Title: Leaf apoplast proteome of a tomato P69D CRISPR knock-out versus wild-type Hawaii 7996

Leaf apoplastic fluid was compared between tomato Hawaii 7996 and a CRISPR/Cas9 line lacking the subtilase P69D, made in the same background. P69D belongs to a Solanaceae-specific family of secreted subtilisin-like serine proteases thought to act in defence against pathogens, including the bacterial wilt pathogen Ralstonia solanacearum. The two genotypes were labelled with light and heavy dimethyl tags and analysed together.

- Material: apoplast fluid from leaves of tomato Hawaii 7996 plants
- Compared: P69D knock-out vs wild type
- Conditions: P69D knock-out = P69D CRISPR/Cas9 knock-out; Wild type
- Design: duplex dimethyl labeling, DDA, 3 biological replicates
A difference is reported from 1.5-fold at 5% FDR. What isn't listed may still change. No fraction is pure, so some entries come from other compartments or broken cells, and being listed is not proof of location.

Of 625 proteins tested, none was higher and 1 lower in “P69D knock-out” than in “Wild type”.

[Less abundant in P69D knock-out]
{"Gene or accession": "P69D_SOLLC", "Description": "Solyc08g079850.1.1 polypeptide feature inferred from GFF3 feature", "Fold change": "13×", "Same direction in": "3/3"}

P69D itself falls strongly (about 13-fold), as expected from the gene disruption. The knock-out is a single line, so any subtle differences could also reflect that particular line.